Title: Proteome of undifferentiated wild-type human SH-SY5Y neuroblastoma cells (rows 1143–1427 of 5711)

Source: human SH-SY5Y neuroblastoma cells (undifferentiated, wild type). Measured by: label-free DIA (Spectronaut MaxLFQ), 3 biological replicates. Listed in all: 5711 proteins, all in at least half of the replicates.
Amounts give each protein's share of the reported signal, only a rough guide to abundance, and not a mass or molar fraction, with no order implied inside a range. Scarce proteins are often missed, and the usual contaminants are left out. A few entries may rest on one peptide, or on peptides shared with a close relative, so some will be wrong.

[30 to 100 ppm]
Gene	Name
ABCF2	ATP-binding cassette sub-family F member 2
ABRACL	Costars family protein ABRACL
ADD1	Alpha-adducin
AKAP12	A-kinase anchor protein 12
ALDH6A1	Methylmalonate-semialdehyde/malonate-semialdehyde dehydrogenase [acylating], mitochondrial
AMPD2	AMP deaminase 2
ANXA11	Annexin A11
AP1G1	AP-1 complex subunit gamma-1
AP2A1	AP-2 complex subunit alpha-1
AP2A2	AP-2 complex subunit alpha-2
AP3D1	AP-3 complex subunit delta-1
ARF5	ADP-ribosylation factor 5
ARHGEF1	Rho guanine nucleotide exchange factor 1
ARID1A	AT-rich interactive domain-containing protein 1A
ARL8A	ADP-ribosylation factor-like protein 8A
ARPP19	cAMP-regulated phosphoprotein 19
ATL3	Atlastin-3
ATP1B1	Sodium/potassium-transporting ATPase subunit beta-1
ATP1B3	Sodium/potassium-transporting ATPase subunit beta-3
ATP2B1	Plasma membrane calcium-transporting ATPase 1
ATP5MK	ATP synthase F(0) complex subunit k, mitochondrial
ATP5PF	ATP synthase peripheral stalk subunit F6, mitochondrial
BCAT1	Branched-chain-amino-acid aminotransferase, cytosolic
BCCIP	BRCA2 and CDKN1A-interacting protein
BDH2	Dehydrogenase/reductase SDR family member 6
BROX	BRO1 domain-containing protein BROX
BYSL	Bystin
C9orf78	Splicing factor C9orf78
CAPN2	Calpain-2 catalytic subunit
CCAR1	Cell division cycle and apoptosis regulator protein 1
CCDC124	Coiled-coil domain-containing protein 124
CD2BP2	CD2 antigen cytoplasmic tail-binding protein 2
CDC73	Parafibromin
CDK11A	Cyclin-dependent kinase 11A
CDK2	Cyclin-dependent kinase 2
CDV3	Protein CDV3 homolog
CEP170	Centrosomal protein of 170 kDa
CHLSN	Protein cholesin
CHMP4B	Charged multivesicular body protein 4b
CLASP2	Isoform of O75122, CLIP-associating protein 2
CLNS1A	Methylosome subunit pICln
CLPX	ATP-dependent clpX-like chaperone, mitochondrial
CMPK1	UMP-CMP kinase
CNN2	Calponin-2
CNPY2	Protein canopy homolog 2
COLGALT1	Procollagen galactosyltransferase 1
COPS3	COP9 signalosome complex subunit 3
COPS6	COP9 signalosome complex subunit 6
COPZ1	Coatomer subunit zeta-1
CPD	Carboxypeptidase D
CPSF7	Cleavage and polyadenylation specificity factor subunit 7
CRK	Adapter molecule crk
CSNK2B	Casein kinase II subunit beta
CTBP1	C-terminal-binding protein 1
CUL1	Cullin-1
CUL3	Cullin-3
CUL4B	Cullin-4B
CYC1	Cytochrome c1, heme protein, mitochondrial
CZIB	CXXC motif containing zinc binding protein
DAD1	Dolichyl-diphosphooligosaccharide--protein glycosyltransferase subunit DAD1
DAP3	Small ribosomal subunit protein mS29
DBH	Dopamine beta-hydroxylase
DCTPP1	dCTP pyrophosphatase 1
DDX19A	ATP-dependent RNA helicase DDX19A
DHX36	ATP-dependent DNA/RNA helicase DHX36
DIABLO	Diablo IAP-binding mitochondrial protein
DNAJB1	DnaJ homolog subfamily B member 1
DNAJC7	DnaJ homolog subfamily C member 7
DYNC1LI2	Cytoplasmic dynein 1 light intermediate chain 2
DYNLL1	Dynein light chain 1, cytoplasmic
EDC4	Enhancer of mRNA-decapping protein 4
EIF2AK2	Interferon-induced, double-stranded RNA-activated protein kinase
EIF4EBP1	Eukaryotic translation initiation factor 4E-binding protein 1
ELP1	Elongator complex protein 1
EMC1	Isoform of Q8N766, ER membrane protein complex subunit 1
ENSA	Alpha-endosulfine
ENY2	Transcription and mRNA export factor ENY2
EPB41	Protein 4.1
ERLIN2	Erlin-2
ERO1A	ERO1-like protein alpha
EXOC4	Exocyst complex component 4
EXOSC10	Exosome complex component 10
FABP5	Fatty acid-binding protein 5
FAM120A	Constitutive coactivator of PPAR-gamma-like protein 1
FAM98B	Protein FAM98B
FANCI	Fanconi anemia group I protein
FARSA	Phenylalanine--tRNA ligase alpha subunit
FKBP3	Peptidyl-prolyl cis-trans isomerase FKBP3
FLNC	Filamin-C
FMR1	Fragile X messenger ribonucleoprotein 1
GAA	Lysosomal alpha-glucosidase
GAR1	H/ACA ribonucleoprotein complex subunit 1
GBA1	Lysosomal acid glucosylceramidase
GFPT1	Glutamine--fructose-6-phosphate aminotransferase [isomerizing] 1
GGH	Gamma-glutamyl hydrolase
GNAI1	Guanine nucleotide-binding protein G(i) subunit alpha-1
GNAI3	Guanine nucleotide-binding protein G(i) subunit alpha-3
GNG12	Guanine nucleotide-binding protein G(I)/G(S)/G(O) subunit gamma-12
GNL1	Guanine nucleotide-binding protein-like 1
GNL3	Guanine nucleotide-binding protein-like 3
GRB2	Growth factor receptor-bound protein 2
GSN	Gelsolin
GSTK1	Glutathione S-transferase kappa 1
HEXB	Beta-hexosaminidase subunit beta
HPCAL1	Hippocalcin-like protein 1
HSD17B12	Very-long-chain 3-oxoacyl-CoA reductase
IDH3A	Isocitrate dehydrogenase [NAD] subunit alpha, mitochondrial
IMPA1	Inositol monophosphatase 1
IPO4	Importin-4
KPNA3	Importin subunit alpha-4
LAMB1	Laminin subunit beta-1
LAMP1	Lysosome-associated membrane glycoprotein 1
LANCL1	Glutathione S-transferase LANCL1
LIG3	DNA ligase 3
LSM2	U6 snRNA-associated Sm-like protein LSm2
LSM6	U6 snRNA-associated Sm-like protein LSm6
LYPLA2	Acyl-protein thioesterase 2
LZIC	Protein LZIC
MACF1	Microtubule-actin cross-linking factor 1, isoforms 1/2/3/4/5
MAD2L1	Mitotic spindle assembly checkpoint protein MAD2A
MAP1LC3B2/MAP1LC3B	Microtubule-associated protein 1 light chain 3 beta 2
MAPK1	Mitogen-activated protein kinase 1
MCCC2	Methylcrotonoyl-CoA carboxylase beta chain, mitochondrial
MCTS1	Malignant T-cell-amplified sequence 1
MDN1	Midasin
MESD	LRP chaperone MESD
MKI67	Proliferation marker protein Ki-67
MRE11	Double-strand break repair protein MRE11
MRPS27	Small ribosomal subunit protein mS27
MRTO4	mRNA turnover protein 4 homolog
MTA1	Metastasis-associated protein MTA1
MTHFD1L	Monofunctional C1-tetrahydrofolate synthase, mitochondrial
MTHFD2	Bifunctional methylenetetrahydrofolate dehydrogenase/cyclohydrolase, mitochondrial
NAE1	NEDD8-activating enzyme E1 regulatory subunit
NCAPD2	Condensin complex subunit 1
NCAPH	Condensin complex subunit 2
NCLN	BOS complex subunit NCLN
NDUFS2	NADH dehydrogenase [ubiquinone] iron-sulfur protein 2, mitochondrial
NELFB	Negative elongation factor B
NENF	Neudesin
NHERF1	Na(+)/H(+) exchange regulatory cofactor NHE-RF1
NHLRC2	NHL repeat-containing protein 2
NIT2	Omega-amidase NIT2
NMT1	Glycylpeptide N-tetradecanoyltransferase 1
NOC3L	Nucleolar complex protein 3 homolog
NPLOC4	Nuclear protein localization protein 4 homolog
NRAS	GTPase NRas
NT5DC2	5'-nucleotidase domain-containing protein 2
NUDCD1	NudC domain-containing protein 1
NUP153	Nuclear pore complex protein Nup153
NUP160	Nuclear pore complex protein Nup160
OCIAD1	OCIA domain-containing protein 1
OGT	UDP-N-acetylglucosamine--peptide N-acetylglucosaminyltransferase 110 kDa subunit
OXCT1	Succinyl-CoA:3-ketoacid coenzyme A transferase 1, mitochondrial
P4HA1	Prolyl 4-hydroxylase subunit alpha-1
PAF1	RNA polymerase II-associated factor 1 homolog
PALS2	Protein PALS2
PBRM1	Protein polybromo-1
PCMT1	Protein-L-isoaspartate(D-aspartate) O-methyltransferase
PDCD11	Protein RRP5 homolog
PDCD4	Programmed cell death protein 4
PDCD6	Programmed cell death protein 6
PDHX	Pyruvate dehydrogenase protein X component, mitochondrial
PDLIM5	PDZ and LIM domain protein 5
PFKL	ATP-dependent 6-phosphofructokinase, liver type
PGM3	Phosphoacetylglucosamine mutase
PGRMC1	Membrane-associated progesterone receptor component 1
PHOX2A	Paired mesoderm homeobox protein 2A
PHYHIPL	Phytanoyl-CoA hydroxylase-interacting protein-like
PLOD1	Procollagen-lysine,2-oxoglutarate 5-dioxygenase 1
PMM2	Phosphomannomutase 2
PMPCA	Mitochondrial-processing peptidase subunit alpha
PNPT1	Polyribonucleotide nucleotidyltransferase 1, mitochondrial
POGZ	Pogo transposable element with ZNF domain
POLR2A	DNA-directed RNA polymerase II subunit RPB1
POLR2E	DNA-directed RNA polymerases I, II, and III subunit RPABC1
POR	NADPH--cytochrome P450 reductase
PPIH	Peptidyl-prolyl cis-trans isomerase H
PPP1CC	Serine/threonine-protein phosphatase PP1-gamma catalytic subunit
PPP1R7	Protein phosphatase 1 regulatory subunit 7
PPP2R2A	Serine/threonine-protein phosphatase 2A 55 kDa regulatory subunit B alpha isoform
PPP3R1	Calcineurin subunit B type 1
PRKAR2A	cAMP-dependent protein kinase type II-alpha regulatory subunit
PRPF4	U4/U6 small nuclear ribonucleoprotein Prp4
PSMA2	Proteasome subunit alpha type-2
PSMB4	Proteasome subunit beta type-4
PSMB7	Proteasome subunit beta type-7
PSMD5	26S proteasome non-ATPase regulatory subunit 5
PSPC1	Paraspeckle component 1
PTPN11	Tyrosine-protein phosphatase non-receptor type 11
PYCR1	Pyrroline-5-carboxylate reductase 1, mitochondrial
QKI	KH domain-containing RNA-binding protein QKI
RAB10	Ras-related protein Rab-10
RAB1A	Ras-related protein Rab-1A
RAB3GAP2	Rab3 GTPase-activating protein non-catalytic subunit
RALB	Ras-related protein Ral-B
RANGAP1	Ran GTPase-activating protein 1
RBFOX2	RNA binding protein fox-1 homolog 2
RFC2	Replication factor C subunit 2
RFC4	Replication factor C subunit 4
RHEB	GTP-binding protein Rheb
RHOT2	Mitochondrial Rho GTPase 2
RNMT	mRNA cap guanine-N(7) methyltransferase
RNPS1	RNA-binding protein with serine-rich domain 1
RPL32	Large ribosomal subunit protein eL32
RPRD1B	Regulation of nuclear pre-mRNA domain-containing protein 1B
RRP1	Ribosomal RNA processing protein 1 homolog A
RTF1	RNA polymerase-associated protein RTF1 homolog
S100A6	Protein S100-A6
SACS	Sacsin
SAP18	Histone deacetylase complex subunit SAP18
SCO1	Protein SCO1 homolog, mitochondrial
SDHA	Succinate dehydrogenase [ubiquinone] flavoprotein subunit, mitochondrial
SDHB	Succinate dehydrogenase [ubiquinone] iron-sulfur subunit, mitochondrial
SEC11A	Signal peptidase complex catalytic subunit SEC11A
SEC23IP	SEC23-interacting protein
SEC24D	Protein transport protein Sec24D
SEC61A1	Protein transport protein Sec61 subunit alpha isoform 1
SEC61B	Protein transport protein Sec61 subunit beta
SEC63	Translocation protein SEC63 homolog
SEPHS1	Selenide, water dikinase 1
SEPTIN6	Septin-6
SGTA	Small glutamine-rich tetratricopeptide repeat-containing protein alpha
SKIC8	Superkiller complex protein 8
SLC25A11	Mitochondrial 2-oxoglutarate/malate carrier protein
SMARCB1	SWI/SNF-related matrix-associated actin-dependent regulator of chromatin subfamily B member 1
SNRPB2	U2 small nuclear ribonucleoprotein B''
SNRPF	Small nuclear ribonucleoprotein F
SNX2	Sorting nexin-2
SPECC1L	Cytospin-A
SPIN2A/SPIN2B	Spindlin-2A
SRP54	Signal recognition particle subunit SRP54
SRPRA	Signal recognition particle receptor subunit alpha
SRPRB	Signal recognition particle receptor subunit beta
SRSF10	Serine/arginine-rich splicing factor 10
SRSF11	Serine/arginine-rich splicing factor 11
STAG2	Cohesin subunit SA-2
STAU1	Double-stranded RNA-binding protein Staufen homolog 1
SUCLA2	Succinate--CoA ligase [ADP-forming] subunit beta, mitochondrial
SUCLG2	Succinate--CoA ligase [GDP-forming] subunit beta, mitochondrial
SUMF2	Inactive C-alpha-formylglycine-generating enzyme 2
SUPT5H	Transcription elongation factor SPT5
SYMPK	Symplekin
TBL3	Transducin beta-like protein 3
TCAF1	TRPM8 channel-associated factor 1
TECR	Very-long-chain enoyl-CoA reductase
TES	Testin
THOP1	Thimet oligopeptidase
TIAL1	Nucleolysin TIAR
TIMM13	Mitochondrial import inner membrane translocase subunit Tim13
TIMM44	Mitochondrial import inner membrane translocase subunit TIM44
TIPRL	TIP41-like protein
TMED9	Transmembrane emp24 domain-containing protein 9
TMEM33	Transmembrane protein 33
TMEM43	Transmembrane protein 43
TMSB15A/TMSB15B	Thymosin beta-15A
TMX3	Protein disulfide-isomerase TMX3
TRA2A	Transformer-2 protein homolog alpha
TRIP13	Pachytene checkpoint protein 2 homolog
TSR1	Pre-rRNA-processing protein TSR1 homolog
TUBG1	Tubulin gamma-1 chain
TYMS	Thymidylate synthase
UBE2O	(E3-independent) E2 ubiquitin-conjugating enzyme
UBXN1	UBX domain-containing protein 1
UBXN7	UBX domain-containing protein 7
UFL1	E3 UFM1-protein ligase 1
UFM1	Ubiquitin-fold modifier 1
UGP2	UTP--glucose-1-phosphate uridylyltransferase
UNC45A	Protein unc-45 homolog A
USP10	Ubiquitin carboxyl-terminal hydrolase 10
USP39	Ubiquitin carboxyl-terminal hydrolase 39
VGF	Neurosecretory protein VGF
VTA1	Vacuolar protein sorting-associated protein VTA1 homolog
VWA8	von Willebrand factor A domain-containing protein 8
WDR18	WD repeat-containing protein 18
WDR77	Methylosome protein WDR77
XAB2	Pre-mRNA-splicing factor SYF1
XPOT	Exportin-T
XPR1	Solute carrier family 53 member 1
YLPM1	YLP motif-containing protein 1
ZC3H14	Zinc finger CCCH domain-containing protein 14
ZC3HAV1	Zinc finger CCCH-type antiviral protein 1
ZMPSTE24	CAAX prenyl protease 1 homolog
ZNF207	BUB3-interacting and GLEBS motif-containing protein ZNF207
ZPR1	Zinc finger protein ZPR1